**Bos taurus JUNB Transcription factor JunB**

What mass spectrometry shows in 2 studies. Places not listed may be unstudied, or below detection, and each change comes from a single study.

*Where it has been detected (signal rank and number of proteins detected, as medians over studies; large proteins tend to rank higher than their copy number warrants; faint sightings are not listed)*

* myoblasts  no. 1700 of 4800 (1 study)
* MDBK cells (Bos taurus with Caprine alphaherpesvirus 1)  no. 1600 of 3100 (1 study)
* MDBK cells  no. 1600 of 3100 (1 study)

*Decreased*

* conventional differentiation medium vs undifferentiated myoblasts in myoblast medium, in primary bovine myoblast lines derived from skeletal muscle and expanded in culture: 4.7-fold (n=2)